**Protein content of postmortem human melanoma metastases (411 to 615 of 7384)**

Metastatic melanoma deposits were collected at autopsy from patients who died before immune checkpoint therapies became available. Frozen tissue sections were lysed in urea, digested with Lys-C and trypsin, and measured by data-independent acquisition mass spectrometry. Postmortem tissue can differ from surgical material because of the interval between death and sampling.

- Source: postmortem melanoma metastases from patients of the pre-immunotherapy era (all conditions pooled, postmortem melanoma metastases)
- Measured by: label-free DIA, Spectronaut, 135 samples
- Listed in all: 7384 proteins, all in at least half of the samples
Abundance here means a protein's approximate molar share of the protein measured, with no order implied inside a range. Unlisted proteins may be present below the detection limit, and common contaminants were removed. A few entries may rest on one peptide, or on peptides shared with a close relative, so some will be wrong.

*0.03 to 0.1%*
- ACTR2, Actin-related protein 2 [P61160]
- ACTR3B, Actin-related protein 3B [Q9P1U1]
- AKR1B1, Aldo-keto reductase family 1 member B1 [P15121]
- ALG13, UDP-N-acetylglucosamine transferase subunit ALG13 [Q9NP73]
- ANP32B, Acidic leucine-rich nuclear phosphoprotein 32 family member B [Q92688]
- ANXA4, Annexin A4 [P09525]
- APEX1, DNA repair nuclease/redox regulator APEX1 [P27695]
- APOH, Beta-2-glycoprotein 1 [P02749]
- ARPC1B, Actin-related protein 2/3 complex subunit 1B [O15143]
- ATP5F1C, ATP synthase F(1) complex subunit gamma, mitochondrial [P36542]
- ATP5PB, ATP synthase peripheral stalk subunit b, mitochondrial [P24539]
- ATP5PO, ATP synthase peripheral stalk subunit OSCP, mitochondrial [P48047]
- BCAN, Brevican core protein [Q96GW7]
- BRF1, Transcription factor IIIB 90 kDa subunit [Q92994]
- CA2, Carbonic anhydrase 2 [P00918]
- CAP2, Adenylyl cyclase-associated protein 2 [P40123]
- CASP8, Caspase-8 [Q14790]
- CBX3, Chromobox protein homolog 3 [Q13185]
- CCT3, T-complex protein 1 subunit gamma [P49368]
- CCT4, T-complex protein 1 subunit delta [P50991]
- CCT5, T-complex protein 1 subunit epsilon [P48643]
- CCT7, T-complex protein 1 subunit eta [Q99832]
- CD44, CD44 antigen [P16070]
- CD63, CD63 antigen [P08962]
- CENPF, Centromere protein F [P49454]
- CKAP4, Cytoskeleton-associated protein 4 [Q07065]
- CLIC4, Chloride intracellular channel protein 4 [Q9Y696]
- COX5A, Cytochrome c oxidase subunit 5A, mitochondrial [P20674]
- COX5B, Cytochrome c oxidase subunit 5B, mitochondrial [P10606]
- COX6B1, Cytochrome c oxidase subunit 6B1 [P14854]
- COX7A2, Cytochrome c oxidase subunit 7A2, mitochondrial [P14406]
- DDOST, Dolichyl-diphosphooligosaccharide--protein glycosyltransferase 48 kDa subunit [P39656]
- DLD, Dihydrolipoyl dehydrogenase, mitochondrial [P09622]
- EEF1G, Elongation factor 1-gamma [P26641]
- EFHC1, EF-hand domain-containing protein 1 [Q5JVL4]
- EIF6, Eukaryotic translation initiation factor 6 [P56537]
- ERH, Enhancer of rudimentary homolog [P84090]
- FUBP1, Far upstream element-binding protein 1 [Q96AE4]
- GAA, Lysosomal alpha-glucosidase [P10253]
- GDI2, Rab GDP dissociation inhibitor beta [P50395]
- GPX1, Glutathione peroxidase 1 [P07203]
- HADHA, Trifunctional enzyme subunit alpha, mitochondrial [P40939]
- HINT1, Adenosine 5'-monophosphoramidase HINT1 [P49773]
- HMGB2, High mobility group protein B2 [P26583]
- HNRNPAB, Heterogeneous nuclear ribonucleoprotein A/B [Q99729]
- IER5, Immediate early response gene 5 protein [Q5VY09]
- IGHG3, Immunoglobulin heavy constant gamma 3 [P01860]
- IGHG4, Immunoglobulin heavy constant gamma 4 [P01861]
- KPNB1, Importin subunit beta-1 [Q14974]
- LAP3, Cytosol aminopeptidase [P28838]
- LASP1, LIM and SH3 domain protein 1 [Q14847]
- LGALS3, Galectin-3 [P17931]
- LMNB2, Lamin-B2 [Q03252]
- MARCKS, Myristoylated alanine-rich C-kinase substrate [P29966]
- NAMPT, Nicotinamide phosphoribosyltransferase [P43490]
- NAP1L1, Nucleosome assembly protein 1-like 1 [P55209]
- NCBP2AS2, Protein NCBP2AS2 [Q69YL0]
- NFIC, Nuclear factor 1 C-type [P08651]
- ORM2, Alpha-1-acid glycoprotein 2 [P19652]
- P0DOX6, Immunoglobulin mu heavy chain
- PLEC, Plectin [Q15149]
- PPP1CA, Serine/threonine-protein phosphatase PP1-alpha catalytic subunit [P62136]
- PSMA1, Proteasome subunit alpha type-1 [P25786]
- PSME1, Proteasome activator complex subunit 1 [Q06323]
- PYGM, Glycogen phosphorylase, muscle form [P11217]
- PZP, Pregnancy zone protein [P20742]
- RAB1A, Ras-related protein Rab-1A [P62820]
- RAD23A, UV excision repair protein RAD23 homolog A [P54725]
- RANBP1, Ran-specific GTPase-activating protein [P43487]
- RAP1B, Ras-related protein Rap-1b [P61224]
- RBMX, RNA-binding motif protein, X chromosome [P38159]
- RPL13, Large ribosomal subunit protein eL13 [P26373]
- RPL27, Large ribosomal subunit protein eL27 [P61353]
- RPL34, Large ribosomal subunit protein eL34 [P49207]
- RPL35, Large ribosomal subunit protein uL29 [P42766]
- RPL35A, Large ribosomal subunit protein eL33 [P18077]
- RPL36A, Large ribosomal subunit protein eL42 [P83881]
- RPN2, Dolichyl-diphosphooligosaccharide--protein glycosyltransferase subunit 2 [P04844]
- RPS10, Small ribosomal subunit protein eS10 [P46783]
- RPS8, Small ribosomal subunit protein eS8 [P62241]
- S100A1, Protein S100-A1 [P23297]
- SEMA4C, Semaphorin-4C [Q9C0C4]
- SEPTIN7, Septin-7 [Q16181]
- SH3BGRL, Adapter SH3BGRL [O75368]
- SP100, Nuclear autoantigen Sp-100 [P23497]
- SRP9, Signal recognition particle 9 kDa protein [P49458]
- SRSF7, Serine/arginine-rich splicing factor 7 [Q16629]
- ST13, Hsc70-interacting protein [P50502]
- STXBP5, Syntaxin-binding protein 5 [Q5T5C0]
- TAGLN, Transgelin [Q01995]
- TBCA, Tubulin-specific chaperone A [O75347]
- TGFBI, Transforming growth factor-beta-induced protein ig-h3 [Q15582]
- TLN1, Talin-1 [Q9Y490]
- TMED9, Transmembrane emp24 domain-containing protein 9 [Q9BVK6]
- TNC, Tenascin [P24821]
- TPT1, Translationally-controlled tumor protein [P13693]
- TTC3, E3 ubiquitin-protein ligase TTC3 [P53804]
- TUBA4A, Tubulin alpha-4A chain [P68366]
- TUBA8, Tubulin alpha-8 chain [Q9NY65]
- UQCRC1, Cytochrome b-c1 complex subunit 1, mitochondrial [P31930]
- VCL, Vinculin [P18206]
- XRCC5, X-ray repair cross-complementing protein 5 [P13010]
- XRCC6, X-ray repair cross-complementing protein 6 [P12956]
- ZNF292, Zinc finger protein 292 [O60281]

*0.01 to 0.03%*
- AARS1, Alanine--tRNA ligase, cytoplasmic [P49588]
- ACO2, Aconitate hydratase, mitochondrial [Q99798]
- ACOT7, Cytosolic acyl coenzyme A thioester hydrolase [O00154]
- ADH5, Alcohol dehydrogenase class-3 [P11766]
- APRT, Adenine phosphoribosyltransferase [P07741]
- ARF5, ADP-ribosylation factor 5 [P84085]
- ASAH1, Acid ceramidase [Q13510]
- ATP2A2, Sarcoplasmic/endoplasmic reticulum calcium ATPase 2 [P16615]
- BIN1, Myc box-dependent-interacting protein 1 [O00499]
- C1QC, Complement C1q subcomponent subunit C [P02747]
- C1QTNF3, Complement C1q tumor necrosis factor-related protein 3 [Q9BXJ4]
- C4B, Complement C4-B [P0C0L5]
- CALD1, Caldesmon [Q05682]
- CAPG, Macrophage-capping protein [P40121]
- CAPNS1, Calpain small subunit 1 [P04632]
- CAVIN1, Caveolae-associated protein 1 [Q6NZI2]
- CDC37, Hsp90 co-chaperone Cdc37 [Q16543]
- CLTA, Clathrin light chain A [P09496]
- CNP, 2',3'-cyclic-nucleotide 3'-phosphodiesterase [P09543]
- CNPY2, Protein canopy homolog 2 [Q9Y2B0]
- CORO1A, Coronin-1A [P31146]
- COX6C, Cytochrome c oxidase subunit 6C [P09669]
- DAD1, Dolichyl-diphosphooligosaccharide--protein glycosyltransferase subunit DAD1 [P61803]
- DCUN1D4, DCN1-like protein 4 [Q92564]
- DDX39B, Spliceosome RNA helicase DDX39B [Q13838]
- DPYSL3, Dihydropyrimidinase-related protein 3 [Q14195]
- DSTN, Destrin [P60981]
- DYNC1H1, Cytoplasmic dynein 1 heavy chain 1 [Q14204]
- EIF2S1, Eukaryotic translation initiation factor 2 subunit 1 [P05198]
- EIF2S3, Eukaryotic translation initiation factor 2 subunit 3 [P41091]
- ELANE, Neutrophil elastase [P08246]
- ELOB, Elongin-B [Q15370]
- ELOC, Elongin-C [Q15369]
- EMC4, ER membrane protein complex subunit 4 [Q5J8M3]
- FABP4, Fatty acid-binding protein, adipocyte [P15090]
- FH, Fumarate hydratase, mitochondrial [P07954]
- FKBP2, Peptidyl-prolyl cis-trans isomerase FKBP2 [P26885]
- FKBP4, Peptidyl-prolyl cis-trans isomerase FKBP4 [Q02790]
- FLNC, Filamin-C [Q14315]
- GNB1, Guanine nucleotide-binding protein G(I)/G(S)/G(T) subunit beta-1 [P62873]
- GSTK1, Glutathione S-transferase kappa 1 [Q9Y2Q3]
- H1-2, Histone H1.2 [P16403]
- HERC4, Probable E3 ubiquitin-protein ligase HERC4 [Q5GLZ8]
- HEXB, Beta-hexosaminidase subunit beta [P07686]
- HIBADH, 3-hydroxyisobutyrate dehydrogenase, mitochondrial [P31937]
- HK1, Hexokinase-1 [P19367]
- HNRNPH3, Heterogeneous nuclear ribonucleoprotein H3 [P31942]
- HP1BP3, Heterochromatin protein 1-binding protein 3 [Q5SSJ5]
- HSPG2, Basement membrane-specific heparan sulfate proteoglycan core protein [P98160]
- IFI16, Gamma-interferon-inducible protein 16 [Q16666]
- ILF2, Interleukin enhancer-binding factor 2 [Q12905]
- ILF3, Interleukin enhancer-binding factor 3 [Q12906]
- IMMT, MICOS complex subunit MIC60 [Q16891]
- KHSRP, Far upstream element-binding protein 2 [Q92945]
- KRT8, Keratin, type II cytoskeletal 8 [P05787]
- LARP7, La-related protein 7 [Q4G0J3]
- LMAN2, Vesicular integral-membrane protein VIP36 [Q12907]
- LRRC59, Leucine-rich repeat-containing protein 59 [Q96AG4]
- MACROH2A1, Core histone macro-H2A.1 [O75367]
- MAGI1, Membrane-associated guanylate kinase, WW and PDZ domain-containing protein 1 [Q96QZ7]
- MAP2K1, Dual specificity mitogen-activated protein kinase kinase 1 [Q02750]
- MFAP2, Microfibrillar-associated protein 2 [P55001]
- MT-ATP6, ATP synthase F(0) complex subunit a [P00846]
- MT-CO2, Cytochrome c oxidase subunit 2 [P00403]
- NACA, Nascent polypeptide-associated complex subunit alpha, muscle-specific form [E9PAV3]
- NAP1L4, Nucleosome assembly protein 1-like 4 [Q99733]
- NUDC, Nuclear migration protein nudC [Q9Y266]
- NUTF2, Nuclear transport factor 2 [P61970]
- PLP2, Proteolipid protein 2 [Q04941]
- PRDX4, Peroxiredoxin-4 [Q13162]
- PSMB4, Proteasome subunit beta type-4 [P28070]
- RABL3, Rab-like protein 3 [Q5HYI8]
- RPL9, Large ribosomal subunit protein uL6 [P32969]
- RPS28, Small ribosomal subunit protein eS28 [P62857]
- RUVBL1, RuvB-like 1 [Q9Y265]
- SCARB2, Lysosome membrane protein 2 [Q14108]
- SDCBP, Syntenin-1 [O00560]
- SDHA, Succinate dehydrogenase [ubiquinone] flavoprotein subunit, mitochondrial [P31040]
- SEC22B, Vesicle-trafficking protein SEC22b [O75396]
- SEC61B, Protein transport protein Sec61 subunit beta [P60468]
- SERPING1, Plasma protease C1 inhibitor [P05155]
- SHMT2, Serine hydroxymethyltransferase, mitochondrial [P34897]
- SNRPD3, Small nuclear ribonucleoprotein Sm D3 [P62318]
- SNRPG, Small nuclear ribonucleoprotein G [P62308]
- SPTAN1, Spectrin alpha chain, non-erythrocytic 1 [Q13813]
- SRSF6, Serine/arginine-rich splicing factor 6 [Q13247]
- SSR1, Translocon-associated protein subunit alpha [P43307]
- SUCLG2, Succinate--CoA ligase [GDP-forming] subunit beta, mitochondrial [Q96I99]
- TAGLN2, Transgelin-2 [P37802]
- TANGO2, Transport and Golgi organization protein 2 homolog [Q6ICL3]
- TCP1, T-complex protein 1 subunit alpha [P17987]
- TGM2, Protein-glutamine gamma-glutamyltransferase 2 [P21980]
- TMED10, Transmembrane emp24 domain-containing protein 10 [P49755]
- TMPO, Lamina-associated polypeptide 2, isoforms beta/gamma [P42167]
- TSPO, Translocator protein [P30536]
- U2AF1, Splicing factor U2AF 35 kDa subunit [Q01081]
- UBE2V1, Ubiquitin-conjugating enzyme E2 variant 1 [Q13404]
- UQCRB, Cytochrome b-c1 complex subunit 7 [P14927]
- UQCRC2, Cytochrome b-c1 complex subunit 2, mitochondrial [P22695]
- UQCRH, Cytochrome b-c1 complex subunit 6, mitochondrial [P07919]
- VAPB, Vesicle-associated membrane protein-associated protein B/C [O95292]